Title: Rhod Rho-related GTP-binding protein RhoD in Mus musculus

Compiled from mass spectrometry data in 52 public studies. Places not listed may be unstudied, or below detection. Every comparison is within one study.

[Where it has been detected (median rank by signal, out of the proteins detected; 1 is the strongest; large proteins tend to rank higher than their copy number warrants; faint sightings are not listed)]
- glomerulus; rank 2400 of 6300 (3 studies, 2400 to 3600)
- mesangial cells; rank 2000 of 3500 (1 study)
- cancer-associated fibroblasts; rank 2600 of 5500 (1 study)
- kidney glomerulus; rank 3600 of 8800 (1 study)
- hepatocytes; rank 3400 of 7100 (2 studies, 2800 to 4000)
- hepatoma cells; rank 3700 of 8600 (1 study)
- thoracic aorta; rank 3600 of 7900 (1 study)
- tenocytes; rank 3500 of 6200 (1 study)
- glomeruli; rank 4400 of 9700 (1 study)
- C2C12 cells; rank 3900 of 7200 (1 study)
- mIMCD3 cells; rank 3400 of 5400 (1 study)
- intestine; rank 4100 of 7800 (2 studies, 3200 to 5100)
- liver sinusoidal endothelial cells; rank 4000 of 6500 (1 study)
- podocytes; rank 4200 of 7400 (1 study)
- ML-1 cells; rank 4300 of 7100 (1 study)
- embryonic fibroblasts; rank 4400 of 7300 (6 studies, 2800 to 5000)
- liver; rank 4000 of 6000 (19 studies, middle half 3300 to 4400)
- kidney; rank 4300 of 6600 (4 studies, 3500 to 6400)
- lung; rank 4900 of 8400 (3 studies, 2600 to 5300)
- colon; rank 5000 of 8800 (1 study)
- Hepa 1-6 cells; rank 5000 of 7800 (1 study)
- visceral adipose tissue; rank 5400 of 8700 (1 study)
- muscle stem cells; rank 4800 of 6900 (1 study)
- pancreatic cancer cells; rank 4900 of 7100 (1 study)
- brain endothelial cells; rank 5000 of 7200 (1 study)
- subcutaneous adipose tissue; rank 5700 of 8700 (1 study)

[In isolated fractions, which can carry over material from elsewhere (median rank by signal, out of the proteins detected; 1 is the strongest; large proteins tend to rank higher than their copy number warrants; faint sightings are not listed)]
- B16-F1R2 cells, extracellular vesicles; rank 350 of 1500 (1 study)
- B16-F1 cells, extracellular vesicles; rank 430 of 1500 (1 study)
- B16-F10 cells, extracellular vesicles; rank 450 of 1500 (1 study)

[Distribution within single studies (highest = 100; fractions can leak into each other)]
- fractions of 4T1 cells: small extracellular vesicles 100, large extracellular vesicles 31, blebbisomes 13, motile vesicles 12, down to 2800 g pellet 10

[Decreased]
- EpCAM+ colonic epithelial cells sorted from distal colon of C57BL/6 mice; wild-type C. rodentium-attached cells (6 dpi) vs uninfected: 1.4x (n=3)
- mouse embryonic fibroblasts and early iPSC colonies during reprogramming with Yamanaka factors; day 3 vs day 0 of reprogramming, wild-type: 2.8x (n=3)
- mouse embryonic fibroblasts and early iPSC colonies during reprogramming with Yamanaka factors; day 3 vs day 0 of reprogramming, CYLD-deficient: 2x (n=3)
- livers of adult female mice after 24 h fasting; hepatocyte Tsc1 knockout with RagA GTP vs wild type: 1.3x (n=4)

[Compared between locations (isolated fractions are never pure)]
- extracellular vesicles from mouse 4T1 breast cancer cells; MoVes vs small EVs: 7x lower (n=3)
- extracellular vesicles from mouse 4T1 breast cancer cells; MoVes vs large EVs: 2.8x lower (n=3)
- Mus musculus; liver vs brain: 4.2x higher (n=2)
- Mus musculus; mesangial cells vs endothelial cells: quantified only in mesangial (n=5)